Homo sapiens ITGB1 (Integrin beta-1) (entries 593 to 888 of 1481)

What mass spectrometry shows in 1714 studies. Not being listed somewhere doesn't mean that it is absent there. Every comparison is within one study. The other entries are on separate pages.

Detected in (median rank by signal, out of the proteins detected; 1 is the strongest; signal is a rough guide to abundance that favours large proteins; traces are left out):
• MNT-1 cells | no. 910 of 5800 (2 studies, 590 to 1200)
• circulating osteoprogenitor cells | no. 640 of 2900 (1 study)
• feces | no. 300 of 610 (1 study)
• H4 neuroglioma cells | no. 720 of 3500 (1 study)
• pelvis | no. 900 of 5400 (1 study)
• ChiPS4 cells | no. 760 of 3900 (1 study)
• breast tumor | no. 740 of 3700 (8 studies, middle half 570 to 820)
• honeycomb cyst airway | no. 730 of 3500 (1 study)
• OCI-Ly1 cells | no. 1100 of 7900 (1 study)
• UMRC-2 cells | no. 600 of 2400 (1 study)
• mature monocyte-derived dendritic cells | no. 760 of 3800 (1 study)
• PEER cells | no. 720 of 3400 (1 study)
• Huh7 cells (Homo sapiens with Poliovirus) | no. 520 of 1800 (1 study)
• testis | no. 770 of 3900 (2 studies, 600 to 940)
• CHP-212 cells | no. 540 of 1900 (1 study)
• intestine | no. 610 of 2400 (2 studies, 480 to 730)
• colon organoids | no. 720 of 3300 (3 studies, 200 to 970)
• PLB-985 cells | no. 960 of 5900 (1 study)
• thyroid | no. 570 of 2100 (2 studies, 570 to 580)
• liver | no. 860 of 4700 (21 studies, middle half 570 to 1000)
• vertebral bone marrow | no. 350 of 760 (1 study)
• HSC-6 cells | no. 720 of 3200 (1 study)
• SK-N-BE(2) cells | no. 1000 of 6600 (2 studies, 700 to 1300)
• skin organoid epidermis | no. 1100 of 7100 (1 study)
• neuroblastoma cells | no. 620 of 2300 (2 studies, 60 to 1200)
• hepatic progenitor cells | no. 750 of 3400 (1 study)
• U937 cells | no. 940 of 5400 (6 studies, 380 to 1600)
• metastatic tumor | no. 590 of 2100 (1 study)
• peripheral blood leukemia cells | no. 970 of 5600 (3 studies, 900 to 1000)
• dental pulp | no. 380 of 870 (1 study)
• MUTZ-3 cells | no. 840 of 4200 (1 study)
• skull bone marrow | no. 870 of 4300 (1 study)
• MCF7-TR cells | no. 470 of 1300 (1 study)
• neural stem cell spheroids | no. 680 of 2600 (1 study)
• TT cells | no. 1200 of 8100 (1 study)
• LGG275 astrocytoma cells | no. 960 of 5300 (1 study)
• MCF-7 cells | no. 860 of 4200 (34 studies, middle half 640 to 1100)
• prostate tumor orthograft (Homo sapiens with Mus musculus) | no. 730 of 3000 (1 study)
• SW48 cells | no. 780 of 3400 (1 study)
• hepatocyte spheroids | no. 760 of 3200 (3 studies, 560 to 830)
• glioblastoma | no. 790 of 3400 (8 studies, middle half 660 to 1100)
• cerebral organoids | no. 1000 of 5400 (9 studies, middle half 890 to 1400)
• peripheral blood AML blasts | no. 1000 of 5500 (1 study)
• A375R cells | no. 1000 of 5600 (1 study)
• SW620 cells | no. 1100 of 6500 (5 studies, 810 to 1300)
• medulloblastoma | no. 1200 of 7700 (2 studies, 770 to 1600)
• monocyte-derived mature dendritic cells | no. 860 of 3900 (1 study)
• blood plasma | no. 380 of 750 (8 studies, middle half 360 to 440)
• pheochromocytoma cells | no. 840 of 3600 (1 study)
• NLF cells | no. 830 of 3600 (1 study)
• AML cells | no. 1100 of 5800 (4 studies, 590 to 2300)
• gastric tumor stroma | no. 550 of 1500 (1 study)
• iPSC-derived midbrain dopaminergic neurons | no. 1200 of 6800 (2 studies, 480 to 1800)
• HAP1 cells | no. 1200 of 7000 (12 studies, middle half 820 to 1300)
• MOLT-4 cells | no. 1100 of 5600 (2 studies, 1000 to 1100)
• epidermis of skin equivalent | no. 850 of 3700 (1 study)
• KM12 cells | no. 1000 of 5500 (2 studies, 750 to 1300)
• monocyte-derived mature dendritic cells (Homo sapiens with Human alphaherpesvirus 2) | no. 880 of 3900 (1 study)
• iPS cells | no. 880 of 3800 (4 studies, 640 to 980)
• 3D intestinal model (Homo sapiens with Entamoeba histolytica) | no. 500 of 1200 (1 study)
• OE33 cells | no. 960 of 4600 (2 studies, 620 to 1300)
• mature monocyte-derived dendritic cells (Homo sapiens with human herpesvirus 2) | no. 880 of 3800 (1 study)
• MDA-MB-468 cells | no. 1100 of 5600 (5 studies, 780 to 1800)
• MKN cells | no. 680 of 2200 (1 study)
• mammary gland | no. 440 of 950 (1 study)
• 293T cells | no. 1100 of 5400 (2 studies, 610 to 1500)
• ALL-SIL cells | no. 830 of 3300 (1 study)
• rectal cancer | no. 920 of 4000 (1 study)
• MO3.13 cells | no. 600 of 1700 (4 studies, 530 to 1000)
• mammary xenograft tumor (Homo sapiens with Mus musculus) | no. 1300 of 8100 (1 study)
• VCaP cells | no. 1200 of 6300 (2 studies, 1100 to 1300)
• MOLT-16 cells | no. 850 of 3400 (1 study)
• HEK293 cells | no. 1100 of 5500 (52 studies, middle half 640 to 1400)
• type 1 skeletal muscle fibers | no. 640 of 1900 (1 study)
• SW1463 cells | no. 1400 of 8600 (1 study)
• MDA-MB-436 cells | no. 600 of 1600 (1 study)
• lymph node perfusate | no. 570 of 1500 (1 study)
• Huh1 cells | no. 1200 of 5900 (2 studies, 580 to 1700)
• SIG-M5 cells | no. 1200 of 5800 (1 study)
• naive pluripotent stem cells | no. 1000 of 4300 (1 study)
• Mono-Mac-6 cells | no. 1200 of 6000 (1 study)
• telencephalic organoids | no. 1200 of 5900 (1 study)
• pancreatic β-like cell spheroids | no. 740 of 2400 (1 study)
• H1688 cells | no. 710 of 2200 (1 study)
• HepAD38 cells | no. 1000 of 4400 (1 study)
• KG-1 cells | no. 1200 of 6000 (1 study)
• pancreatic stroma | no. 690 of 2000 (1 study)
• RD cells | no. 1400 of 7700 (2 studies, 1200 to 1600)
• NBL-S cells | no. 970 of 3900 (1 study)
• cartilage chondrocytes | no. 860 of 3100 (1 study)
• tubulointerstitium | no. 560 of 1300 (1 study)
• ReN-derived astrocytes | no. 760 of 2300 (1 study)
• Burkitt lymphoma tumor | no. 1100 of 4900 (1 study)
• inner annulus fibrosus | no. 500 of 970 (1 study)
• memory T cells | no. 1200 of 5500 (1 study)
• MM6 cells | no. 1200 of 5900 (1 study)
• breast lobules | no. 480 of 900 (1 study)
• OCI cells | no. 860 of 2900 (1 study)
• small airway | no. 830 of 2600 (1 study)
• Huh7 cells (Homo sapiens with Zika virus) | no. 690 of 1800 (1 study)
• lung airway cells | no. 630 of 1500 (1 study)
• jejunal enterocytes | no. 1300 of 6200 (1 study)
• CD8+ T cell clones | no. 880 of 2800 (1 study)
• MV4-11 cells | no. 1300 of 6300 (6 studies, 630 to 2100)
• CD8+ CAR-T cells | no. 1300 of 6400 (1 study)
• type 2 skeletal muscle fibers | no. 730 of 1900 (1 study)
• THP-1 cells (Homo sapiens with Semliki Forest virus) | no. 1200 of 4900 (1 study)
• lung alveoli | no. 690 of 1700 (1 study)
• iPSC-derived dopaminergic neurons | no. 1600 of 8800 (1 study)
• Huh7 xenograft tumor (Homo sapiens with Mus musculus) | no. 1100 of 4400 (1 study)
• hippocampus | no. 1100 of 4200 (3 studies, 1000 to 2600)
• mature scar | no. 640 of 1400 (1 study)
• mature monocyte-derived dendritic cells (Homo sapiens with human herpesvirus 1) | no. 1000 of 3800 (1 study)
• frontal lobe | no. 930 of 3000 (1 study)
• prefrontal cortex | no. 1600 of 8500 (1 study)
• NP/inner annulus fibrosus | no. 540 of 990 (1 study)
• nucleus pulposus | no. 500 of 830 (1 study)
• 451Lu cells | no. 1100 of 4000 (1 study)
• HL-60 cells | no. 1300 of 5400 (5 studies, 940 to 3700)
• PL-21 cells | no. 1300 of 5700 (1 study)
• tear fluid | no. 980 of 3100 (3 studies, 860 to 2000)
• K562 cells | no. 1400 of 5900 (23 studies, middle half 1100 to 1800)
• COR-L24 cells | no. 1600 of 8500 (1 study)
• OMM2.5 cells | no. 1000 of 3400 (1 study)
• AMO-1 cells | no. 1100 of 3900 (2 studies, 690 to 1500)
• SKM-1 cells | no. 1400 of 6000 (1 study)
• RS4;11 cells | no. 1400 of 5800 (1 study)
• urine | no. 740 of 1700 (6 studies, 350 to 1400)
• substantia nigra | no. 1300 of 5000 (2 studies, 1200 to 1300)
• endometrium | no. 1100 of 4000 (1 study)
• Caco-2 cells | no. 1200 of 4500 (7 studies, 420 to 2600)
• patient-derived glioblastoma cells | no. 1200 of 4100 (1 study)
• monocytes | no. 1000 of 3000 (3 studies, 280 to 1500)
• SU-DIPGXIII cells | no. 940 of 2600 (1 study)
• BT-474 cells | no. 1400 of 5800 (4 studies, 890 to 4000)
• HSB-2 cells | no. 1100 of 3300 (1 study)
• SeAx cells | no. 1100 of 3500 (1 study)
• monocyte-derived mature dendritic cells (Homo sapiens with Human alphaherpesvirus 1) | no. 1200 of 3900 (1 study)
• jejunal mucosa | no. 1500 of 6400 (1 study)
• SEM cells | no. 1700 of 8100 (1 study)
• brain organoids (Homo sapiens with Oropouche virus) | no. 1300 of 5200 (1 study)
• iPSC-derived midbrain progenitor cells | no. 1500 of 6700 (1 study)
• CD34+ bone marrow cells | no. 1200 of 4100 (1 study)
• medulloblastoma tumor | no. 1700 of 8300 (1 study)
• hepatocytes | no. 1100 of 3500 (7 studies, 650 to 1600)
• CD4+ T cells | no. 1600 of 7700 (3 studies, 810 to 1700)
• anterior lens capsule | no. 1400 of 5500 (1 study)
• NUGC cells | no. 880 of 2200 (1 study)
• 22Rv1 cells | no. 1300 of 5100 (9 studies, middle half 870 to 1600)
• bronchoalveolar lavage fluid | no. 830 of 2000 (3 studies, 440 to 1300)
• T47D cells | no. 1200 of 4300 (8 studies, middle half 1200 to 1400)
• T cells | no. 1200 of 3900 (6 studies, 760 to 1700)
• SK-N-BE(2)-C cells | no. 1300 of 4700 (1 study)
• white matter | no. 1100 of 3600 (3 studies, 840 to 1200)
• skeletal muscle | no. 890 of 2200 (15 studies, middle half 720 to 1200)
• exocrine pancreas | no. 1500 of 5800 (2 studies, 1200 to 1800)
• CCRF-CEM cells | no. 1200 of 3600 (1 study)
• epithelial cells | no. 1000 of 2900 (1 study)
• WM-266-4 cells | no. 950 of 2500 (1 study)
• NB4 cells | no. 1400 of 4900 (2 studies, 1300 to 1500)
• H460 cells | no. 1300 of 4800 (2 studies, 580 to 2100)
• intermediate monocytes | no. 1200 of 4100 (1 study)
• monocytes (Homo sapiens with Zika virus) | no. 1000 of 2800 (1 study)
• HEK293T cells (Homo sapiens with Human immunodeficiency virus 2) | no. 560 of 810 (1 study)
• skull | no. 1300 of 4200 (2 studies, 760 to 1800)
• pluripotent stem cells | no. 1500 of 5600 (1 study)
• BE(2)-C cells | no. 1400 of 5400 (2 studies, 680 to 2200)
• B cells | no. 1400 of 4900 (2 studies, 1100 to 1600)
• T-ALL cells | no. 1400 of 4800 (2 studies, 1300 to 1500)
• activated CD4+ T cells | no. 1200 of 3400 (1 study)
• soleus muscle | no. 1400 of 4700 (2 studies, 740 to 2000)
• pancreas | no. 1000 of 2600 (7 studies, 150 to 1300)
• cerebral cortex | no. 1500 of 5500 (4 studies, 1000 to 2100)
• skeletal muscle fibers | no. 920 of 2100 (6 studies, 590 to 1800)
• pelvis bone marrow | no. 1500 of 5500 (1 study)
• liver microtissues | no. 720 of 1300 (1 study)
• C3A cells | no. 1200 of 3400 (1 study)
• regulatory T cells | no. 1100 of 3100 (1 study)
• retina | no. 1300 of 4100 (2 studies, 1200 to 1400)
• brainstem | no. 1300 of 4000 (1 study)
• iPSC-derived cortical neurons | no. 1500 of 5500 (2 studies, 1200 to 1800)
• HD-MB03 cells | no. 1300 of 4300 (2 studies, 1200 to 1500)
• HEK293T cells | no. 1500 of 5300 (45 studies, middle half 1100 to 1900)
• LN-18 cells | no. 980 of 2300 (1 study)
• CD8+ T cells | no. 950 of 2100 (2 studies, 430 to 1500)
• MKL-1 cells (Homo sapiens with Merkel cell polyomavirus) | no. 1300 of 3900 (1 study)
• PeTa cells | no. 1300 of 3700 (1 study)
• olfactory bulb | no. 1100 of 3000 (2 studies, 550 to 1700)
• acute myeloid leukemia cells | no. 1400 of 4300 (1 study)
• bone marrow reticulocytes | no. 870 of 1700 (1 study)
• skin-derived mast cells | no. 1300 of 4100 (1 study)
• H9 embryonic stem cells | no. 1400 of 4600 (1 study)
• Merkel cell carcinoma xenograft tumor (Homo sapiens with Mus musculus) | no. 2200 of 11000 (1 study)
• HPB-ALL cells | no. 1200 of 3200 (1 study)
• ABC-1 cells | no. 1200 of 3300 (1 study)
• WaGa cells (Homo sapiens with Merkel cell polyomavirus) | no. 1400 of 4200 (1 study)
• HEL cells | no. 1600 of 5500 (1 study)
• neutrophils | no. 1100 of 2700 (2 studies, 600 to 1600)
• A431/CCKBR cells | no. 1300 of 3500 (1 study)
• blood serum | no. 790 of 1300 (1 study)
• follicular fluid | no. 680 of 980 (1 study)
• CD34+ hematopoietic stem/progenitor cells | no. 1800 of 7000 (1 study)
• gingival crevicular fluid (Homo sapiens with microbial community) | no. 1100 of 2500 (1 study)
• Jurkat cells | no. 1700 of 5600 (17 studies, middle half 1200 to 2000)
• lymph node | no. 1000 of 2000 (1 study)
• SK-N-BE(2) cells (Homo sapiens with Human alphaherpesvirus 3) | no. 1700 of 5600 (1 study)
• induced regulatory T cells | no. 1300 of 3500 (1 study)
• air-liquid interface bronchial epithelial cultures (Homo sapiens with Rhinovirus C) | no. 1000 of 1900 (1 study)
• hematopoietic stem cells | no. 1400 of 3500 (1 study)
• IMR-32 cells | no. 1300 of 3200 (1 study)
• leukemic stem/progenitor cells | no. 2100 of 7800 (1 study)
• uterine fluid | no. 1100 of 2400 (1 study)
• cerebellar cortex | no. 900 of 1500 (1 study)
• Ramos cells | no. 1700 of 5500 (4 studies, 1100 to 2300)
• low-grade serous ovarian cancer cells | no. 1400 of 3400 (1 study)
• gingiva | no. 900 of 1400 (1 study)
• bone marrow leukemic blasts | no. 1100 of 2200 (1 study)
• KARPAS-45 cells | no. 1400 of 3400 (1 study)
• peripheral blood leukocytes | no. 1500 of 4100 (1 study)
• premotor cortex | no. 1500 of 3700 (1 study)
• Flp-In 293 cells | no. 2100 of 7700 (1 study)
• AML blasts | no. 1800 of 5800 (2 studies, 1100 to 2500)
• MDA-MB-415 cells | no. 1500 of 4000 (1 study)
• MOLM-13 cells | no. 1900 of 5800 (3 studies, 1100 to 1900)
• BxPC-3 cells | no. 1400 of 3300 (3 studies, 140 to 1400)
• middle temporal gyrus | no. 1400 of 3200 (1 study)
• sensorimotor cortex | no. 1400 of 3200 (1 study)
• EOL-1 cells | no. 1900 of 5900 (1 study)
• chronic lymphocytic leukemia cells | no. 1500 of 3800 (3 studies, 850 to 1700)
• LNCaP-abl cells | no. 1100 of 1900 (1 study)
• vertebra bone marrow | no. 1800 of 5400 (1 study)
• imBMEP-A cells | no. 1500 of 3500 (1 study)
• bone marrow plasma cells | no. 1800 of 4900 (2 studies, 940 to 2600)
• cortical neurons | no. 1200 of 2200 (1 study)
• temporal cortex | no. 1800 of 4800 (2 studies, 1500 to 2000)
• Expi293F cells | no. 1500 of 3400 (1 study)
• feces (microbial community with Homo sapiens) | no. 1000 of 1600 (1 study)
• OCI-AML2 cells | no. 1900 of 5200 (2 studies, 1800 to 1900)
• JJN-3 cells | no. 2400 of 8400 (1 study)
• dorsolateral prefrontal cortex | no. 1400 of 2800 (1 study)
• hippocampal graft (Homo sapiens with Mus musculus) | no. 2300 of 7600 (1 study)
• SK-BR-3 cells | no. 2000 of 5700 (2 studies, 1800 to 2100)
• outer annulus fibrosus | no. 1000 of 1500 (1 study)
• P12-ICHIKAWA cells | no. 1500 of 3300 (1 study)
• H1792 cells | no. 1400 of 2900 (1 study)
• macrophages | no. 1600 of 3600 (2 studies, 860 to 2400)
• surgical drain fluid | no. 1100 of 1700 (1 study)
• 2-cell embryo | no. 2100 of 6100 (1 study)
• dentate gyrus | no. 1900 of 4900 (1 study)
• cortical organoids | no. 1900 of 4900 (4 studies, 1200 to 2300)
• pluripotent stem cell-derived neurons | no. 1800 of 4100 (1 study)
• SUP-T1 cells | no. 1600 of 3100 (1 study)
• parietal cortex | no. 1700 of 3700 (1 study)
• occipital cortex | no. 1800 of 3800 (1 study)
• JeKo-1 cells | no. 2100 of 5500 (1 study)
• brain | no. 1900 of 4500 (4 studies, 1200 to 2600)
• SW480 and SW620 cells | no. 1700 of 3700 (1 study)
• conventional CD4+ T cells | no. 1600 of 3000 (1 study)
• MM.1S cells | no. 2200 of 5600 (6 studies, 690 to 2800)
• germinal vesicle oocytes | no. 2300 of 6000 (1 study)
• sperm | no. 2400 of 6800 (2 studies, 2300 to 2500)
• double-positive cells | no. 2300 of 5800 (1 study)
• glioblastoma tumor | no. 1700 of 3100 (1 study)
• KMS-34 cells | no. 2000 of 4700 (1 study)
• OE19 cells | no. 1700 of 3200 (1 study)
• OPM-2 cells | no. 2800 of 8100 (1 study)
• PANC-1 and stellate cell co-culture | no. 1400 of 2200 (1 study)
• lymphoma cell lines | no. 3000 of 9100 (1 study)
• naive T cells | no. 2300 of 5400 (1 study)
• diffuse intrinsic pontine glioma cells | no. 1600 of 2600 (1 study)
• cortical plate | no. 1600 of 2600 (1 study)
• CD3+ T cells | no. 1800 of 3100 (1 study)
• mobilized peripheral blood CD34+ cells | no. 3000 of 8300 (1 study)
• frontal cortex | no. 2100 of 3900 (4 studies, 980 to 2400)
• blood neutrophils | no. 2000 of 3800 (7 studies, 290 to 2700)
• lung microvascular endothelial cells | no. 2200 of 4600 (1 study)
• medulla oblongata | no. 1800 of 2900 (1 study)
• cerebellum | no. 2000 of 3700 (5 studies, 1300 to 2300)
• temporal lobe | no. 2200 of 3800 (1 study)
• motor cortex | no. 2000 of 3000 (1 study)
• CA1 region of hippocampus | no. 2700 of 5300 (1 study)
• entorhinal cortex | no. 2500 of 4800 (1 study)
• neurons | no. 2800 of 5800 (1 study)
• HEK293T cells (Homo sapiens with Severe acute respiratory syndrome coronavirus 2) | no. 2800 of 5200 (1 study)
• HMy2.C1R cells | no. 3600 of 7700 (1 study)
• perirhinal cortex | no. 3000 of 4900 (1 study)
• LP-1 cells | no. 3800 of 8100 (1 study)
• RPMI-8226 cells | no. 3400 of 6200 (2 studies, 2800 to 4000)
• mammary epithelial and breast cancer cell lines | no. 2900 of 4300 (1 study)
• RC-K8 cells | no. 4700 of 7800 (1 study)

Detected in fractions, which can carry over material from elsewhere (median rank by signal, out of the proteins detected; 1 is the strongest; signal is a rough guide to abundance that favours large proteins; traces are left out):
• pancreatic cancer cell lines, cell surface | no. 3 of 3600 (1 study)
• PANC-1 cells, cell surface | no. 2 of 1400 (1 study)
• kidney organoids, cell surface | no. 1 of 350 (1 study)
• TOM-1 cells, cell surface | no. 3 of 2300 (1 study)
• glioma cells, extracellular vesicles | no. 2 of 980 (1 study)
• HFFF-TERT fibroblasts, cell surface | no. 3 of 1900 (2 studies, 1 to 5)